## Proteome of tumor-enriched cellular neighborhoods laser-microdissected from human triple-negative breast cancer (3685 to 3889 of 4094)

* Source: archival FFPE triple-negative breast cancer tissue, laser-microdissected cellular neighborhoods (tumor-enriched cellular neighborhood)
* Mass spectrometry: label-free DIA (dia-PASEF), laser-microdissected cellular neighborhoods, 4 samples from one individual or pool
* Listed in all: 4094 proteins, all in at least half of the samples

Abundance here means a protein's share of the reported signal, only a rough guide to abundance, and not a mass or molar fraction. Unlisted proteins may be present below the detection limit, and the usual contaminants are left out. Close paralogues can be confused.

* PHIP (PH-interacting protein) [Q8WWQ0]: 16 ppm, found in 3 of 4
* TBC1D13 (TBC1 domain family member 13) [Q9NVG8]: 16 ppm, found in 3 of 4
* MRPS35 (Small ribosomal subunit protein mS35) [P82673]: 16 ppm
* EP300 (Histone acetyltransferase p300) [Q09472]: 16 ppm, found in 3 of 4
* STRIP1 (Striatin-interacting protein 1) [Q5VSL9]: 16 ppm, found in 2 of 4
* NKRF (NF-kappa-B-repressing factor) [O15226]: 16 ppm, found in 2 of 4
* SCRN3 (Secernin-3) [Q0VDG4]: 15 ppm
* DPP4 (Dipeptidyl peptidase 4) [P27487]: 15 ppm, found in 3 of 4
* AKT1 (RAC-alpha serine/threonine-protein kinase) [P31749]: 15 ppm, found in 2 of 4
* RARS2 (Probable arginine--tRNA ligase, mitochondrial) [Q5T160]: 15 ppm
* FCSK (L-fucose kinase) [Q8N0W3]: 15 ppm
* PRRC2A (Protein PRRC2A) [P48634]: 15 ppm, found in 3 of 4
* DHX29 (ATP-dependent RNA helicase DHX29) [Q7Z478]: 15 ppm, found in 3 of 4
* ZNF593 (Zinc finger protein 593) [O00488]: 15 ppm, found in 3 of 4
* RACGAP1 (Rac GTPase-activating protein 1) [Q9H0H5]: 15 ppm, found in 3 of 4
* GCC1 (GRIP and coiled-coil domain-containing protein 1) [Q96CN9]: 15 ppm, found in 3 of 4
* PIK3R1 (Phosphatidylinositol 3-kinase regulatory subunit alpha) [P27986]: 15 ppm, found in 2 of 4
* PDE4DIP (Myomegalin) [Q5VU43]: 15 ppm
* NR2C2AP (Nuclear receptor 2C2-associated protein) [Q86WQ0]: 15 ppm
* SUGP1 (SURP and G-patch domain-containing protein 1) [Q8IWZ8]: 15 ppm, found in 3 of 4
* CNNM3 (Metal transporter CNNM3) [Q8NE01]: 15 ppm
* CHDH (Choline dehydrogenase, mitochondrial) [Q8NE62]: 15 ppm, found in 3 of 4
* FBP1 (Fructose-1,6-bisphosphatase 1) [P09467]: 15 ppm
* ITGAM (Integrin alpha-M) [P11215]: 15 ppm
* RALBP1 (RalA-binding protein 1) [Q15311]: 15 ppm, found in 2 of 4
* CNNM4 (Metal transporter CNNM4) [Q6P4Q7]: 15 ppm
* PPP1R10 (Serine/threonine-protein phosphatase 1 regulatory subunit 10) [Q96QC0]: 15 ppm
* NUP188 (Nucleoporin NUP188) [Q5SRE5]: 15 ppm
* MPI (Mannose-6-phosphate isomerase) [P34949]: 15 ppm
* DICER1 (Endoribonuclease Dicer) [Q9UPY3]: 15 ppm, found in 3 of 4
* HK3 (Hexokinase-3) [P52790]: 15 ppm
* MAP3K7 (Mitogen-activated protein kinase kinase kinase 7) [O43318]: 15 ppm, found in 3 of 4
* CAP2 (Adenylyl cyclase-associated protein 2) [P40123]: 15 ppm, found in 3 of 4
* RABGEF1 (Rab5 GDP/GTP exchange factor) [Q9UJ41]: 15 ppm, found in 3 of 4
* GALC (Galactocerebrosidase) [P54803]: 15 ppm, found in 2 of 4
* PPP2R5A (Serine/threonine-protein phosphatase 2A 56 kDa regulatory subunit alpha isoform) [Q15172]: 15 ppm
* PCID2 (PCI domain-containing protein 2) [Q5JVF3]: 15 ppm
* RSRC2 (Arginine/serine-rich coiled-coil protein 2) [Q7L4I2]: 15 ppm, found in 2 of 4
* SEPTIN3 (Neuronal-specific septin-3) [Q9UH03]: 15 ppm, found in 3 of 4
* TMPRSS3 (Transmembrane protease serine 3) [P57727]: 15 ppm, found in 3 of 4
* LUZP1 (Leucine zipper protein 1) [Q86V48]: 15 ppm, found in 3 of 4
* VPS25 (Vacuolar protein-sorting-associated protein 25) [Q9BRG1]: 15 ppm
* LGALSL (Galectin-related protein) [Q3ZCW2]: 15 ppm
* LRP1 (Prolow-density lipoprotein receptor-related protein 1) [Q07954]: 15 ppm
* PNO1 (RNA-binding protein PNO1) [Q9NRX1]: 15 ppm, found in 2 of 4
* MIA2 (Melanoma inhibitory activity protein 2) [Q96PC5]: 14 ppm, found in 3 of 4
* NOSIP (Nitric oxide synthase-interacting protein) [Q9Y314]: 14 ppm, found in 3 of 4
* PPP1R14B (Protein phosphatase 1 regulatory subunit 14B) [Q96C90]: 14 ppm
* ETFA (Electron transfer flavoprotein subunit alpha, mitochondrial) [P13804]: 14 ppm
* ABLIM1 (Actin-binding LIM protein 1) [O14639]: 14 ppm, found in 3 of 4
* MED24 (Mediator of RNA polymerase II transcription subunit 24) [O75448]: 14 ppm
* COL4A1 (Collagen alpha-1(IV) chain) [P02462]: 14 ppm, found in 3 of 4
* EPS8L1 (Epidermal growth factor receptor kinase substrate 8-like protein 1) [Q8TE68]: 14 ppm, found in 2 of 4
* ITPK1 (Inositol-tetrakisphosphate 1-kinase) [Q13572]: 14 ppm, found in 3 of 4
* ASAP3 (Arf-GAP with SH3 domain, ANK repeat and PH domain-containing protein 3) [Q8TDY4]: 14 ppm, found in 3 of 4
* ABCB10 (ATP-binding cassette sub-family B member 10, mitochondrial) [Q9NRK6]: 14 ppm
* WDR45B (WD repeat domain phosphoinositide-interacting protein 3) [Q5MNZ6]: 14 ppm, found in 3 of 4
* CIAO3 (Cytosolic iron-sulfur assembly component 3) [Q9H6Q4]: 14 ppm, found in 2 of 4
* TBC1D4 (TBC1 domain family member 4) [O60343]: 14 ppm
* PWP1 (Periodic tryptophan protein 1 homolog) [Q13610]: 14 ppm, found in 3 of 4
* PNKD (Probable thioesterase PNKD) [Q8N490]: 14 ppm, found in 2 of 4
* CNOT2 (CCR4-NOT transcription complex subunit 2) [Q9NZN8]: 14 ppm
* ARHGAP35 (Rho GTPase-activating protein 35) [Q9NRY4]: 14 ppm
* ANLN (Anillin) [Q9NQW6]: 14 ppm, found in 3 of 4
* EXT2 (Exostosin-2) [Q93063]: 14 ppm
* DOCK4 (Dedicator of cytokinesis protein 4) [Q8N1I0]: 14 ppm, found in 3 of 4
* NCF4 (Neutrophil cytosol factor 4) [Q15080]: 14 ppm
* GTF2E1 (General transcription factor IIE subunit 1) [P29083]: 14 ppm
* ABL1 (Tyrosine-protein kinase ABL1) [P00519]: 14 ppm, found in 3 of 4
* NUCB1 (Nucleobindin-1) [Q02818]: 14 ppm
* MICAL1 ([F-actin]-monooxygenase MICAL1) [Q8TDZ2]: 14 ppm, found in 3 of 4
* PPP2R1B (Serine/threonine-protein phosphatase 2A 65 kDa regulatory subunit A beta isoform) [P30154]: 14 ppm
* CTSG (Cathepsin G) [P08311]: 14 ppm, found in 2 of 4
* PDLIM7 (PDZ and LIM domain protein 7) [Q9NR12]: 14 ppm, found in 3 of 4
* C7 (Complement component C7) [P10643]: 14 ppm, found in 3 of 4
* BTAF1 (TATA-binding protein-associated factor 172) [O14981]: 14 ppm
* ICAM3 (Intercellular adhesion molecule 3) [P32942]: 14 ppm, found in 3 of 4
* CDC23 (Cell division cycle protein 23 homolog) [Q9UJX2]: 14 ppm, found in 3 of 4
* NFATC2IP (NFATC2-interacting protein) [Q8NCF5]: 14 ppm
* CDKN2AIP (CDKN2A-interacting protein) [Q9NXV6]: 14 ppm, found in 2 of 4
* RBFOX2 (RNA binding protein fox-1 homolog 2) [O43251]: 14 ppm
* IPO8 (Importin-8) [O15397]: 14 ppm
* GOLPH3 (Golgi phosphoprotein 3) [Q9H4A6]: 14 ppm
* UBE4B (Ubiquitin conjugation factor E4 B) [O95155]: 14 ppm, found in 2 of 4
* ANXA3 (Annexin A3) [P12429]: 14 ppm, found in 3 of 4
* COQ8A (Atypical kinase COQ8A, mitochondrial) [Q8NI60]: 13 ppm
* SPEN (Msx2-interacting protein) [Q96T58]: 13 ppm
* SNX30 (Sorting nexin-30) [Q5VWJ9]: 13 ppm, found in 3 of 4
* MEAK7 (MTOR-associated protein MEAK7) [Q6P9B6]: 13 ppm
* RHBDD2 (Rhomboid domain-containing protein 2) [Q6NTF9]: 13 ppm
* OXSM (3-oxoacyl-[acyl-carrier-protein] synthase, mitochondrial) [Q9NWU1]: 13 ppm, found in 2 of 4
* ERBIN (Erbin) [Q96RT1]: 13 ppm, found in 3 of 4
* CCDC9 (Coiled-coil domain-containing protein 9) [Q9Y3X0]: 13 ppm, found in 2 of 4
* STRBP (Spermatid perinuclear RNA-binding protein) [Q96SI9]: 13 ppm, found in 2 of 4
* ABHD12 (Lysophosphatidylserine lipase ABHD12) [Q8N2K0]: 13 ppm, found in 3 of 4
* SCYL2 (SCY1-like protein 2) [Q6P3W7]: 13 ppm, found in 3 of 4
* VRK2 (Serine/threonine-protein kinase VRK2) [Q86Y07]: 13 ppm
* KRTCAP2 (Dolichyl-diphosphooligosaccharide--protein glycosyltransferase subunit KCP2) [Q8N6L1]: 13 ppm
* TNXB (Tenascin-X) [P22105]: 13 ppm, found in 3 of 4
* TDRD7 (Tudor domain-containing protein 7) [Q8NHU6]: 13 ppm
* GALNS (N-acetylgalactosamine-6-sulfatase) [P34059]: 13 ppm, found in 3 of 4
* RABL6 (Rab-like protein 6) [Q3YEC7]: 13 ppm
* NAB2 (NGFI-A-binding protein 2) [Q15742]: 13 ppm, found in 2 of 4
* KLK10 (Kallikrein-10) [O43240]: 13 ppm, found in 2 of 4
* TRUB1 (Pseudouridylate synthase TRUB1) [Q8WWH5]: 13 ppm, found in 3 of 4
* EDEM3 (ER degradation-enhancing alpha-mannosidase-like protein 3) [Q9BZQ6]: 13 ppm
* ERCC6 (DNA excision repair protein ERCC-6) [Q03468]: 13 ppm, found in 2 of 4
* SIGLEC1 (Sialoadhesin) [Q9BZZ2]: 13 ppm, found in 3 of 4
* SKIC2 (Superkiller complex protein 2) [Q15477]: 13 ppm
* FNDC3A (Fibronectin type-III domain-containing protein 3A) [Q9Y2H6]: 13 ppm
* SMG9 (Nonsense-mediated mRNA decay factor SMG9) [Q9H0W8]: 13 ppm
* MBD3 (Methyl-CpG-binding domain protein 3) [O95983]: 13 ppm, found in 2 of 4
* LRRC8E (Volume-regulated anion channel subunit LRRC8E) [Q6NSJ5]: 13 ppm
* PIK3AP1 (Phosphoinositide 3-kinase adapter protein 1) [Q6ZUJ8]: 13 ppm, found in 2 of 4
* KIF22 (Kinesin-like protein KIF22) [Q14807]: 13 ppm, found in 3 of 4
* ATM (Serine-protein kinase ATM) [Q13315]: 13 ppm
* ELANE (Neutrophil elastase) [P08246]: 13 ppm, found in 2 of 4
* TRMT1L (tRNA (guanine(27)-N(2))-dimethyltransferase) [Q7Z2T5]: 13 ppm
* INPP1 (Inositol polyphosphate 1-phosphatase) [P49441]: 13 ppm
* ORM1 (Alpha-1-acid glycoprotein 1) [P02763]: 13 ppm, found in 3 of 4
* TXNIP (Thioredoxin-interacting protein) [Q9H3M7]: 13 ppm
* RINT1 (RAD50-interacting protein 1) [Q6NUQ1]: 13 ppm
* ATG9A (Autophagy-related protein 9A) [Q7Z3C6]: 13 ppm, found in 3 of 4
* PTDSS1 (Phosphatidylserine synthase 1) [P48651]: 13 ppm
* SLC12A4 (Solute carrier family 12 member 4) [Q9UP95]: 13 ppm
* A0A0G2JRQ6 (Ig-like domain-containing protein): 13 ppm, found in 2 of 4
* DRAP1 (Dr1-associated corepressor) [Q14919]: 13 ppm
* VAMP5 (Vesicle-associated membrane protein 5) [O95183]: 13 ppm, found in 3 of 4
* ANO10 (Anoctamin-10) [Q9NW15]: 13 ppm, found in 3 of 4
* NAAA (N-acylethanolamine-hydrolyzing acid amidase) [Q02083]: 13 ppm
* CCDC137 (Coiled-coil domain-containing protein 137) [Q6PK04]: 13 ppm
* CHTF18 (Chromosome transmission fidelity protein 18 homolog) [Q8WVB6]: 13 ppm
* AMY1B/AMY1C/AMY1A (Alpha-amylase 1B) [P0DTE7]: 13 ppm
* SNX8 (Sorting nexin-8) [Q9Y5X2]: 12 ppm
* PFKFB3 (6-phosphofructo-2-kinase/fructose-2,6-bisphosphatase 3) [Q16875]: 12 ppm, found in 3 of 4
* NGLY1 (Peptide-N(4)-(N-acetyl-beta-glucosaminyl)asparagine amidase) [Q96IV0]: 12 ppm, found in 3 of 4
* ZNFX1 (NFX1-type zinc finger-containing protein 1) [Q9P2E3]: 12 ppm, found in 2 of 4
* FAM107B (Protein FAM107B) [Q9H098]: 12 ppm, found in 2 of 4
* PEX6 (Peroxisomal ATPase PEX6) [Q13608]: 12 ppm
* RBBP6 (E3 ubiquitin-protein ligase RBBP6) [Q7Z6E9]: 12 ppm, found in 3 of 4
* ITGB3 (Integrin beta-3) [P05106]: 12 ppm, found in 2 of 4
* METTL16 (RNA N(6)-adenosine-methyltransferase METTL16) [Q86W50]: 12 ppm, found in 3 of 4
* ALDH1L2 (Mitochondrial 10-formyltetrahydrofolate dehydrogenase) [Q3SY69]: 12 ppm, found in 3 of 4
* S100A16 (Protein S100-A16) [Q96FQ6]: 12 ppm, found in 3 of 4
* EPB41 (Protein 4.1) [P11171]: 12 ppm, found in 2 of 4
* CTSV (Cathepsin L2) [O60911]: 12 ppm
* TPPP3 (Tubulin polymerization-promoting protein family member 3) [Q9BW30]: 12 ppm, found in 3 of 4
* GDPD3 (Lysophospholipase D GDPD3) [Q7L5L3]: 12 ppm, found in 2 of 4
* TOX4 (TOX high mobility group box family member 4) [O94842]: 12 ppm
* EMILIN2 (EMILIN-2) [Q9BXX0]: 12 ppm, found in 3 of 4
* LAMA3 (Laminin subunit alpha-3) [Q16787]: 12 ppm, found in 2 of 4
* LRRC8A (Volume-regulated anion channel subunit LRRC8A) [Q8IWT6]: 12 ppm, found in 3 of 4
* FOCAD (Focadhesin) [Q5VW36]: 12 ppm
* KIF20A (Kinesin-like protein KIF20A) [O95235]: 12 ppm, found in 3 of 4
* GOLPH3L (Golgi phosphoprotein 3-like) [Q9H4A5]: 12 ppm
* VIRMA (Protein virilizer homolog) [Q69YN4]: 12 ppm
* MIDEAS (Mitotic deacetylase-associated SANT domain protein) [Q6PJG2]: 12 ppm, found in 3 of 4
* PTEN (Phosphatidylinositol 3,4,5-trisphosphate 3-phosphatase and dual-specificity protein phosphatase PTEN) [P60484]: 12 ppm, found in 3 of 4
* RBM27 (RNA-binding protein 27) [Q9P2N5]: 12 ppm
* GABARAPL2 (Gamma-aminobutyric acid receptor-associated protein-like 2) [P60520]: 12 ppm, found in 2 of 4
* DOP1B (Protein DOP1B) [Q9Y3R5]: 12 ppm, found in 3 of 4
* MYCBP2 (E3 ubiquitin-protein ligase MYCBP2) [O75592]: 12 ppm
* FILIP1 (Filamin-A-interacting protein 1) [Q7Z7B0]: 12 ppm
* NT5C (5'(3')-deoxyribonucleotidase, cytosolic type) [Q8TCD5]: 12 ppm
* GGA3 (ADP-ribosylation factor-binding protein GGA3) [Q9NZ52]: 12 ppm, found in 3 of 4
* RASA3 (Ras GTPase-activating protein 3) [Q14644]: 12 ppm, found in 3 of 4
* FNBP4 (Formin-binding protein 4) [Q8N3X1]: 12 ppm, found in 2 of 4
* ABI3 (ABI gene family member 3) [Q9P2A4]: 12 ppm, found in 3 of 4
* EFEMP2 (EGF-containing fibulin-like extracellular matrix protein 2) [O95967]: 12 ppm, found in 2 of 4
* CNOT6L (CCR4-NOT transcription complex subunit 6-like) [Q96LI5]: 12 ppm
* HMG20B (SWI/SNF-related matrix-associated actin-dependent regulator of chromatin subfamily E member 1-related) [Q9P0W2]: 12 ppm, found in 3 of 4
* ARRB2 (Beta-arrestin-2) [P32121]: 11 ppm, found in 3 of 4
* ADAMTSL4 (ADAMTS-like protein 4) [Q6UY14]: 11 ppm
* UAP1L1 (UDP-N-acetylhexosamine pyrophosphorylase-like protein 1) [Q3KQV9]: 11 ppm, found in 3 of 4
* RFC1 (Replication factor C subunit 1) [P35251]: 11 ppm
* DCN (Decorin) [P07585]: 11 ppm, found in 3 of 4
* ATP6V0A1 (V-type proton ATPase 116 kDa subunit a 1) [Q93050]: 11 ppm, found in 3 of 4
* KIAA2013 (Uncharacterized protein KIAA2013) [Q8IYS2]: 11 ppm
* ITGA6 (Integrin alpha-6) [P23229]: 11 ppm, found in 3 of 4
* GIMAP5 (GTPase IMAP family member 5) [Q96F15]: 11 ppm, found in 3 of 4
* DAB2IP (Disabled homolog 2-interacting protein) [Q5VWQ8]: 11 ppm
* SERPINA4 (Kallistatin) [P29622]: 11 ppm, found in 3 of 4
* CETN2 (Centrin-2) [P41208]: 11 ppm, found in 3 of 4
* SBNO1 (Protein strawberry notch homolog 1) [A3KN83]: 11 ppm
* RASAL3 (RAS protein activator like-3) [Q86YV0]: 11 ppm
* IWS1 (Protein IWS1 homolog) [Q96ST2]: 11 ppm, found in 3 of 4
* SURF6 (Surfeit locus protein 6) [O75683]: 11 ppm, found in 2 of 4
* TMEM87A (Transmembrane protein 87A) [Q8NBN3]: 11 ppm, found in 2 of 4
* MDN1 (Midasin) [Q9NU22]: 11 ppm
* CASKIN2 (Caskin-2) [Q8WXE0]: 11 ppm, found in 2 of 4
* ALDH1A1 (Aldehyde dehydrogenase 1A1) [P00352]: 11 ppm, found in 2 of 4
* RPS6KA3 (Ribosomal protein S6 kinase alpha-3) [P51812]: 11 ppm
* DIPK2A (Divergent protein kinase domain 2A) [Q8NDZ4]: 11 ppm
* IQGAP3 (Ras GTPase-activating-like protein IQGAP3) [Q86VI3]: 11 ppm, found in 2 of 4
* SLC5A6 (Sodium-dependent multivitamin transporter) [Q9Y289]: 11 ppm
* ZZEF1 (Zinc finger ZZ-type and EF-hand domain-containing protein 1) [O43149]: 11 ppm, found in 3 of 4
* DHX38 (Pre-mRNA-splicing factor ATP-dependent RNA helicase PRP16) [Q92620]: 11 ppm
* TPX2 (Targeting protein for Xklp2) [Q9ULW0]: 11 ppm, found in 3 of 4
* DHX37 (Probable ATP-dependent RNA helicase DHX37) [Q8IY37]: 11 ppm
* FRYL (Protein furry homolog-like) [O94915]: 11 ppm
* PLEKHA2 (Pleckstrin homology domain-containing family A member 2) [Q9HB19]: 11 ppm, found in 3 of 4
* SERPINA10 (Protein Z-dependent protease inhibitor) [Q9UK55]: 10 ppm, found in 3 of 4
* MAP1B (Microtubule-associated protein 1B) [P46821]: 10 ppm, found in 3 of 4
* DYM (Dymeclin) [Q7RTS9]: 10 ppm, found in 3 of 4
* CYBB (NADPH oxidase 2) [P04839]: 10 ppm